LOC101027258 (60S ribosomal protein L3), Zea mays [B4FFZ6]

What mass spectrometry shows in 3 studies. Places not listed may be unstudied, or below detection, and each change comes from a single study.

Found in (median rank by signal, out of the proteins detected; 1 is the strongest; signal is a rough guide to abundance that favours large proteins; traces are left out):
  root — no. 77 of 1600 (2 studies, 41 to 110)
  leaf — no. 140 of 1500 (1 study)

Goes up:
  PEG osmotic stress vs control in sensitive line — leaves of popcorn maize seedlings of the osmotic-sensitive inbred line 1877-3 — 1.7x (n=3)